Title: mrp-5 (Multidrug resistance-associated protein 5), Caenorhabditis elegans

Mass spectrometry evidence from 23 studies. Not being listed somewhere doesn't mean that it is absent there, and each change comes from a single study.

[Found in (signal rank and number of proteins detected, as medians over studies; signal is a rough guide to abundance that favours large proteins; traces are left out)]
intestine; no. 440 of 2100 (1 study)
whole animal; no. 1300 of 5000 (3 studies, 1200 to 1800)
young adult; no. 1400 of 5200 (2 studies, 860 to 2000)
larva; no. 1200 of 3300 (1 study)
L4 larva; no. 1600 of 6000 (1 study)
gravid adult; no. 1400 of 3400 (1 study)
whole body; no. 1800 of 5100 (7 studies, 480 to 2200)
whole organism; no. 1900 of 4100 (6 studies, 1200 to 3400)

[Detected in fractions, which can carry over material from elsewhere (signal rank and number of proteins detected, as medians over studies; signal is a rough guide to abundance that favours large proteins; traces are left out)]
L4 larva, mitochondria; no. 610 of 5900 (1 study)
whole animal, insoluble fraction; no. 1100 of 3900 (1 study)

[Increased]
whole daf-2(e1370) mutant Caenorhabditis elegans larvae; L3 larvae (exiting dauer) vs dauer larvae: 10-fold (n=3)
insoluble protein aggregates from Caenorhabditis elegans; day 6 vs day 0, wild type: 2.1-fold (n=3)
insoluble fraction of lysate from non-synchronized hsp-17 deletion Caenorhabditis elegans heated at 37 °C; added Sip1 vs no added chaperone: 2.9-fold (n=4)

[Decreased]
soluble fraction of lysate from non-synchronized hsp-17 deletion Caenorhabditis elegans heated at 37 °C; added Sip1 vs no added chaperone: 5.2-fold (n=4)

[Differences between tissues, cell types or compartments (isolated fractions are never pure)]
Caenorhabditis elegans; gonad vs intestine: quantified only in intestine (n=3)